**Danio rerio zgc:86599, Cytochrome c oxidase polypeptide Vb**

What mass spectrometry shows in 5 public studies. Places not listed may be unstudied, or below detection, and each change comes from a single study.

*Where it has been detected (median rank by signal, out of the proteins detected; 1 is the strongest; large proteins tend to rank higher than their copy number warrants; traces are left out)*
• larval trunk	rank 210 of 5700 (1 study)
• endothelial cells	rank 510 of 2000 (1 study)
• eye	rank 660 of 2700 (1 study)
• heart	rank 540 of 1200 (1 study)
• larva	rank 880 of 1300 (1 study)